MORC family CW-type zinc finger protein 3 (Morc3) in Mus musculus

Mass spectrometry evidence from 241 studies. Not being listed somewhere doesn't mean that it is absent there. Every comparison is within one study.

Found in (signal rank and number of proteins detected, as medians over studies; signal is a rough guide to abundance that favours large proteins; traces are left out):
- Hoxb8 progenitor cells: no. 170 of 4800 (1 study)
- lung adenocarcinoma cells: no. 290 of 5500 (1 study)
- Hoxb8-derived neutrophils: no. 260 of 3900 (1 study)
- B cells: no. 970 of 6000 (3 studies, 920 to 1100)
- spleen B cells: no. 1000 of 5900 (2 studies, 940 to 1100)
- T-cell blasts: no. 860 of 4100 (1 study)
- naive CD8+ T cells: no. 940 of 4700 (2 studies, 820 to 1100)
- MutuDC cells: no. 1100 of 6400 (1 study)
- blood progenitor cells: no. 1300 of 8300 (1 study)
- spermatogonia: no. 1200 of 5900 (2 studies, 920 to 1400)
- spermatocytes: no. 1300 of 7000 (1 study)
- activated CD4+ T cells: no. 1100 of 4600 (2 studies, 1000 to 1100)
- embryonic stem cells: no. 1200 of 5000 (25 studies, middle half 1000 to 1600)
- gastruloids: no. 1200 of 5000 (1 study)
- lymph node T cells: no. 1500 of 7000 (1 study)
- ML-1 cells: no. 1500 of 7000 (1 study)
- MIN6 cells: no. 1700 of 8300 (1 study)
- naive CD4+ T cells: no. 1200 of 4200 (2 studies, 1100 to 1400)
- pluripotent stem cells: no. 1700 of 7000 (1 study)
- activated B cells: no. 1800 of 7800 (2 studies, 1500 to 2100)
- AML cells: no. 1600 of 5600 (1 study)
- round spermatids: no. 1600 of 6100 (2 studies, 950 to 2300)
- N9 microglia: no. 1700 of 6300 (1 study)
- Hepa 1-6 cells: no. 1900 of 7800 (1 study)
- CGR8 cells: no. 1800 of 6000 (1 study)
- spinal cord macrophages: no. 2100 of 8400 (1 study)
- bone marrow neutrophils: no. 1500 of 4100 (2 studies, 1100 to 2000)
- marginal zone B cells: no. 1700 of 4900 (1 study)
- splenic marginal zone B cells: no. 1700 of 4900 (1 study)
- cytotoxic T cells: no. 2100 of 6600 (5 studies, 1800 to 2800)
- microglia: no. 2000 of 6100 (8 studies, middle half 1700 to 2200)
- lung neutrophils: no. 1700 of 4200 (1 study)
- muscle stem cells: no. 2200 of 6900 (1 study)
- bone marrow pro/pre-B cells: no. 1700 of 4200 (1 study)
- CD8+ T cells: no. 2200 of 6700 (11 studies, middle half 1500 to 2400)
- bone marrow monocytes: no. 1700 of 4100 (1 study)
- Th2 cells: no. 2300 of 7200 (2 studies, 2200 to 2400)
- E0771 cells: no. 2100 of 6000 (1 study)
- T cells: no. 2200 of 6800 (2 studies, 1600 to 2900)
- activated splenocytes: no. 1900 of 5000 (1 study)
- retinal progenitor cells: no. 1900 of 4700 (1 study)
- preosteoclasts: no. 2100 of 5600 (1 study)
- CD4+ T cells: no. 2400 of 7100 (7 studies, 860 to 3200)
- hematopoietic progenitor cells: no. 2300 of 6600 (1 study)
- bone marrow-derived macrophages: no. 2300 of 6300 (6 studies, 970 to 3000)
- colon epithelial cells: no. 2400 of 6800 (3 studies, 1500 to 3800)
- IMG microglial cells: no. 2600 of 7700 (2 studies, 1900 to 3200)
- Hoxb8-FL cells: no. 1500 of 2600 (1 study)
- mast cells: no. 2500 of 6600 (1 study)
- colon (Mus musculus with Citrobacter rodentium): no. 2200 of 4700 (1 study)
- lineage-negative bone marrow cells: no. 2000 of 4000 (1 study)
- preCFU-E bone marrow progenitors: no. 2200 of 4400 (1 study)
- immortalized bone marrow-derived macrophages: no. 2100 of 4400 (5 studies, 1800 to 3300)
- spleen T cells: no. 1900 of 3300 (1 study)
- preMegE bone marrow progenitors: no. 2100 of 4200 (1 study)
- B16-F10 cells: no. 2800 of 7400 (1 study)
- natural killer cells: no. 2200 of 4600 (2 studies, 1600 to 2800)
- NSC-34 cells: no. 2600 of 6300 (1 study)
- posterior presomitic mesoderm: no. 2900 of 7400 (1 study)
- γδT17 cells: no. 2600 of 6100 (1 study)
- testis: no. 2700 of 6600 (6 studies, 400 to 3900)
- peritoneal exudate cells: no. 2300 of 4700 (1 study)
- spleen: no. 3100 of 8100 (7 studies, 2300 to 3300)
- fetal liver HSPCs: no. 2000 of 3300 (1 study)
- peritoneal mast cells: no. 2400 of 4700 (1 study)
- embryo: no. 2600 of 5400 (2 studies, 2300 to 2800)
- anterior presomitic mesoderm: no. 3000 of 7500 (1 study)
- somites: no. 3100 of 7500 (1 study)
- MEF cells: no. 2600 of 5100 (1 study)
- peritoneal macrophages: no. 3000 of 6800 (1 study)
- BV-2 cells: no. 2900 of 6200 (3 studies, 1800 to 4100)
- pelvis: no. 2900 of 6100 (1 study)
- pancreatic cancer organoids: no. 2700 of 5100 (1 study)
- Th17 cells: no. 3000 of 6000 (1 study)
- thymus: no. 3400 of 7900 (2 studies, 3100 to 3700)
- femur: no. 3000 of 6200 (1 study)
- Hoxb8-derived macrophages: no. 2800 of 5100 (2 studies, 2600 to 2900)
- head: no. 3000 of 5800 (1 study)
- inhibitory forebrain neurons: no. 2400 of 3800 (1 study)
- J774A.1 cells: no. 3000 of 5900 (1 study)
- forearm bone: no. 3200 of 6400 (1 study)
- Ba/F3 cells: no. 2900 of 5300 (2 studies, 2600 to 3100)
- cultured microglia: no. 3300 of 7000 (1 study)
- immortalized macrophages: no. 2800 of 4900 (1 study)
- calvaria: no. 2700 of 4600 (1 study)
- MII oocytes: no. 2900 of 5200 (2 studies, 2600 to 3200)
- embryonic fibroblasts: no. 3300 of 6500 (11 studies, middle half 2900 to 3800)
- liver sinusoidal endothelial cells: no. 3300 of 6500 (1 study)
- macrophages: no. 3100 of 5500 (2 studies, 2400 to 3800)
- late 1-cell embryo: no. 3000 of 5200 (2 studies, 2700 to 3300)
- embryo head: no. 3600 of 7400 (1 study)
- late 2-cell embryo: no. 3000 of 5200 (2 studies, 2600 to 3400)
- bone marrow: no. 3700 of 7600 (2 studies, 3600 to 3800)
- blood myeloid cells: no. 3300 of 6000 (1 study)
- GT1-7 cells: no. 2800 of 4200 (1 study)
- pancreatic cancer cells: no. 3600 of 7100 (1 study)
- visceral adipose tissue: no. 4000 of 8700 (1 study)
- cortical GFP-negative cells: no. 3000 of 4700 (1 study)
- Neuro-2a cells: no. 3700 of 7200 (2 studies, 2900 to 4500)
- hepatocytes: no. 3800 of 7100 (2 studies, 3400 to 4200)
- splenic red pulp macrophages: no. 3700 of 6400 (1 study)
- subcutaneous adipose tissue: no. 4300 of 8700 (1 study)
- lung: no. 4500 of 9100 (3 studies, 3000 to 5400)
- NIH-3T3 cells: no. 3800 of 6800 (3 studies, 3700 to 4000)
- brown adipose tissue: no. 4200 of 7900 (1 study)
- bone marrow inflammatory monocytes: no. 3800 of 6700 (1 study)
- colon: no. 4400 of 8800 (3 studies, 3600 to 4400)
- BMA3.1A7 cells: no. 3500 of 5500 (1 study)
- primary myoblasts: no. 3400 of 5000 (2 studies, 2700 to 4000)
- intestinal epithelial cells: no. 4000 of 7300 (1 study)
- RAW264.7 cells: no. 3500 of 5300 (3 studies, 1500 to 3600)
- cortical astrocytes: no. 3900 of 6500 (1 study)
- MH22a cells: no. 3800 of 6300 (1 study)
- mIMCD3 cells: no. 3600 of 5400 (1 study)
- hepatoma cells: no. 4600 of 8600 (1 study)
- neuroblastoma tumor: no. 4600 of 8200 (2 studies, 4100 to 5000)
- LM3 cells: no. 3900 of 5800 (1 study)
- glomeruli: no. 5000 of 9700 (1 study)
- cortical neurons: no. 4400 of 6900 (1 study)
- pancreas: no. 4700 of 7900 (1 study)
- podocytes: no. 4600 of 7400 (1 study)
- kidney glomerulus: no. 5100 of 8800 (1 study)
- gonadal white adipocytes: no. 4900 of 7600 (1 study)
- liver: no. 4700 of 7000 (7 studies, 3400 to 6800)
- retina: no. 4900 of 7500 (2 studies, 4400 to 5400)
- ovary: no. 5100 of 7900 (1 study)
- intestine: no. 5200 of 7800 (2 studies, 4800 to 5600)
- forebrain: no. 5200 of 7600 (1 study)
- brain: no. 6100 of 9700 (2 studies, 5700 to 6500)
- fibroblasts: no. 5500 of 7900 (1 study)
- kidney: no. 5900 of 8700 (2 studies, 4500 to 7200)

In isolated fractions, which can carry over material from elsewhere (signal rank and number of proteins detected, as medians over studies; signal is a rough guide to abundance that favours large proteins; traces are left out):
- early differentiated embryonic stem cells, chromatin: no. 370 of 4200 (1 study)
- embryonic stem cells, chromatin: no. 340 of 3200 (5 studies, 200 to 920)
- embryonic stem cells, nuclear extract: no. 360 of 3200 (2 studies, 280 to 440)
- embryonic stem cells, nucleus: no. 450 of 4900 (2 studies, 280 to 610)
- pachytene/diplotene/diakinesis spermatocytes, chromatin: no. 420 of 2000 (1 study)
- epiblast stem cells, chromatin: no. 640 of 4000 (1 study)
- T-cell blasts, T-cell immunological synaptosomes: no. 590 of 3300 (1 study)
- T-cell blasts, exosomes: no. 740 of 3500 (1 study)
- brain endothelial cells, extracellular vesicles: no. 970 of 4900 (1 study)
- stem cells, chromatin: no. 1300 of 4600 (1 study)
- bone marrow neutrophils, neutrophil extracellular traps: no. 1300 of 4600 (1 study)
- bone marrow, membranes: no. 2300 of 8900 (1 study)

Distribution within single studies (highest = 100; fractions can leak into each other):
- blastocyst 100, morula 76, 8-cell embryo 49, late 1-cell embryo 48, down to late 2-cell embryo 39
- microglia 100, cultured microglia 23, BV-2 cells 15
- fractions of neural stem cells: nucleus 100, whole 32, cytosol 16

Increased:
- bone marrow-derived macrophages differentiated in vitro with M-CSF from C57BL/6J mice | LPS (10 ng/ml, 24 h) vs untreated | 1.7-fold (n=4)
- EpCAM+ colonic epithelial cells sorted from distal colon of C57BL/6 mice | wild-type C. rodentium-attached cells (6 dpi) vs uninfected | 1.4-fold (n=3)
- intestinal epithelial cells isolated from the colon of mice | wild-type Citrobacter rodentium infection vs uninfected | 1.6-fold (n=2)
- liver of male C57BL/6 mice | CCl4 vs olive oil control | 1.5-fold (n=3)
- macrophages differentiated in culture from mouse Hoxb8 progenitors with M-CSF | LPS (100 ng/ml, 24 h) vs untrained | 2.5-fold (n=4)
- macrophages differentiated in culture from mouse Hoxb8 progenitors with M-CSF | poly(I:C) (10 µg/ml, 24 h) vs untrained | 2.6-fold (n=4)
- pancreas of mice | cerulein-induced acute pancreatitis vs sham | 1.7-fold (n=6)
- cultured NG2-positive pericytes from mouse skin | siRNA knockdown vs negative control siRNA | 2-fold (n=3)
- primary hepatocytes isolated from liver of adult male C57BL/6NTac mice and 2D-cultured vs liver of adult male C57BL/6NTac mice | 24 h 2D culture of primary hepatocytes vs whole liver | quantified only in Cultured 24 h (n=8)
- phagosomes isolated from RAW264.7 mouse macrophages | IFN-γ activation vs resting | 2.6-fold (n=3)
- right ventricle of mice | Pkp2 conditional knockout vs control | 1.4-fold (n=5)

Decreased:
- primary B cells from mouse lymph nodes | activated vs naive | 1.7-fold (n=3)
- B cells purified from lymph nodes of adult C57BL/6 mice | anti-CD40 + IL-4 (40 h) vs naive | 2-fold (n=3)
- B cells purified from lymph nodes of adult C57BL/6 mice | anti-IgM (40 h) vs naive | 1.7-fold (n=3)
- B cells purified from lymph nodes of adult C57BL/6 mice | anti-IgM + anti-CD40 (40 h) vs naive | 1.7-fold (n=3)
- B cells purified from lymph nodes of adult C57BL/6 mice | anti-IgM + anti-CD40 + IL-4 (40 h) vs naive | 2.1-fold (n=3)
- B cells purified from lymph nodes of adult C57BL/6 mice | anti-IgM + IL-4 (40 h) vs naive | 2.3-fold (n=3)
- membrane fraction of bone marrow cells from INR leukemic mice co-cultured with bone marrow endothelial cells | Compound 27 Elovl1 inhibitor (7 days) vs vehicle | 2.2-fold (n=3)
- mouse embryonic fibroblasts and early iPSC colonies during reprogramming with Yamanaka factors | CYLD-deficient vs wild-type, day 4 of reprogramming | 1.6-fold (n=3)
- mouse embryonic stem cell-derived gastruloids | 96 h vs 0 h | 1.8-fold (n=3)
- mouse embryonic stem cell-derived gastruloids | 120 h vs 0 h | 1.9-fold (n=3)
- mouse embryonic stem cell-derived gastruloids | 72 h vs 0 h | 1.7-fold (n=3)
- mini-gut organoids grown from mouse Lgr5+ intestinal stem cells in Matrigel | differentiated enterocyte-like state (Wnt inhibition with IWP-2) vs crypt-like state (Wnt stimulation with CHIR99021) | 2.2-fold (n=3)
- mini-gut organoids grown in Matrigel from mouse Lgr5+ intestinal stem cells | differentiated (Wnt inhibition, IWP-2) vs crypt-like (Wnt stimulation, CHIR99021) | 1.9-fold (n=3)
- kidney of C57BL/6J mice | 4 weeks vs 1 week of age | 1.6-fold (n=10)
- cultured primary mouse mast cells | IgE and IL-4 vs untreated | 1.6-fold (n=4)
- cultured primary mouse mast cells | IgE, IL-4 and IL-33 vs untreated | 1.9-fold (n=4)
- sorted male germ cells from mouse testis | round spermatids vs late diplotene spermatocytes | 1.7-fold (n=3)
- subcutaneous white adipose tissue of male C57BL/6J mice | cold (5 °C) vs thermoneutral (30 °C), 3 weeks | 1.8-fold (n=5)

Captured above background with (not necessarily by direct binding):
- anti-FLAG pull-downs from crosslinked chromatin of mouse embryonic stem cells | Morc3-3xFLAG pull-down vs untagged control pull-down | 42-fold (n=3)
- anti-FLAG pull-downs from crosslinked chromatin of mouse embryonic stem cells | wild-type Morc3-3xFLAG rescue pull-down vs untagged control pull-down | 60-fold (n=3)
- streptavidin pull-downs of biotinylated proteins from nuclei of mouse embryonic stem cells | full-length ZFP57-TurboID pull-down vs TurboID alone | 6.3-fold (n=4)
- control-antibody and anti-ESRRB chromatin immunoprecipitates from crosslinked mouse E14 embryonic stem cells | anti-ESRRB IP vs control antibody IP, asynchronous cells | quantified only in Asyn ESRRB IP (n=3)
- anti-FLAG pull-downs from nuclear extracts of mouse embryonic stem cells | Flag-SUZ12-L pull-down vs untagged Suz12 knockout | quantified only in SUZ12-L rescue (n=3)
- anti-PROX1 and control IgG chromatin pull-downs from crosslinked nuclear extracts of liver of adult C57BL/6N mice | PROX1 pull-down vs control IgG | 2.1-fold (n=4)

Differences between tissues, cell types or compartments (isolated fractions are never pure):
- fractions of E14 mouse embryonic stem cells | nuclear extract vs cytosolic fraction | 18-fold higher (n=2)
- FACS-sorted cells from mouse embryonic stem cell-derived gastruloids | BFP-positive vs reporter-negative cells | 2.1-fold higher (n=3)
- mouse neural stem cells | nucleus vs whole cell input | 3.1-fold higher (n=4)
- mouse neural stem cells | nucleus vs cytosol | 5.9-fold higher (n=4)
- Mus musculus T-cell blasts | TIS vs parental cell lysate | 2.3-fold higher (n=3)
- Mus musculus T-cell blasts | exosomes vs parental cell lysate | 1.7-fold higher (n=3)

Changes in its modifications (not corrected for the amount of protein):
- S500 phosphorylation (F7BJB9): mouse Ba/F3 pro-B cells expressing JAK2 V617F | Ybx1 shRNA knockdown vs non-targeting shRNA | 1.5-fold higher (n=4)
- S505 phosphorylation (F7BJB9): mouse Ba/F3 cells expressing FLT3-ITD with the insertion in the juxtamembrane domain | quizartinib (24 h) vs untreated | 2.8-fold lower (n=4)
- S534 phosphorylation (UID99463): mouse IB10 embryonic stem cells | 1 Gy X-rays vs unirradiated, 5 min after irradiation | 1.8-fold higher (n=6)
- S537 phosphorylation (UID99464): mouse IB10 embryonic stem cells | 1 Gy X-rays vs unirradiated, 5 min after irradiation | 1.8-fold higher (n=6)
- S563 phosphorylation (F7BJB9): 3T3-L1 adipocytes differentiated in culture from fibroblasts | insulin stimulation vs no insulin, both untreated | 4-fold higher (n=4)
- S563 phosphorylation (F7BJB9): mouse 3T3-L1 adipocytes differentiated in culture | insulin (100 nM, 10 min) vs no insulin, in control cells | 4.9-fold higher (n=6)
- S563 phosphorylation (F7BJB9): mouse 3T3-L1 adipocytes differentiated in culture | insulin (100 nM, 10 min) vs no insulin, in dexamethasone-treated cells | 4.9-fold higher (n=4)
- S563 phosphorylation (F7BJB9): mouse 3T3-L1 adipocytes differentiated in culture | insulin (100 nM, 10 min) vs no insulin, in TNF-treated cells | 3-fold higher (n=4)
- S563 phosphorylation (F7BJB9): mouse 3T3-L1 adipocytes differentiated in culture | insulin (100 nM, 10 min) vs no insulin, in MPQ-treated cells | 5.7-fold higher (n=4); this study has 2 more such comparisons
- S563 phosphorylation (F7BJB9): mouse Ba/F3 pro-B cells expressing JAK2 | EPO vs untreated, wild-type JAK2 | 1.9-fold higher (n=4)
- S563 phosphorylation (F7BJB9): mouse Ba/F3 pro-B cells expressing JAK2 | ruxolitinib and EPO vs EPO alone, wild-type JAK2 | 2.2-fold lower (n=4)
- S563 phosphorylation (F7BJB9): ULK1/ULK2 double knockout mouse embryonic fibroblasts | HBSS starvation (1 h) vs fed DMEM, in ULK1-re-expressing cells | 2.2-fold lower (n=5)
- S563 phosphorylation (UID28758): mouse IB10 embryonic stem cells | 0.1 Gy X-rays vs unirradiated, 24 h after irradiation | 1.7-fold higher (n=6)
- S563 phosphorylation (F7BJB9): hippocampus of adult male C57BL/6N mice | pilocarpine-induced status epilepticus vs mock treatment, both 4 h after, diazepam given to both | 2.4-fold higher (n=4)
- S801 phosphorylation (F7BJB9): mouse Ba/F3 pro-B cells expressing JAK2 | JAK2 V617F vs wild-type JAK2, both untreated | quantified only in WT untreated (n=4)
- S801 phosphorylation (F7BJB9): mouse Ba/F3 pro-B cells expressing JAK2 | EPO vs untreated, wild-type JAK2 | quantified only in WT untreated (n=4)
- S801 phosphorylation (F7BJB9): mouse Ba/F3 pro-B cells expressing JAK2 V617F | Ybx1 shRNA knockdown vs non-targeting shRNA | 1.9-fold higher (n=4)
- S801 phosphorylation (UID28759): mouse IB10 embryonic stem cells | 0.1 Gy X-rays vs unirradiated, 0.5 h after irradiation | 2.3-fold higher (n=6)
- S852 phosphorylation (F7BJB9): Erk1-knockout, Erk2-null mouse embryonic stem cells expressing analogue-sensitive Erk2 Q103A and inducible cRAF-ErT2 | 4OHT induction of cRAF-ErT2 (2 h) vs non-induced, both with DMSO | 1.4-fold higher (n=3)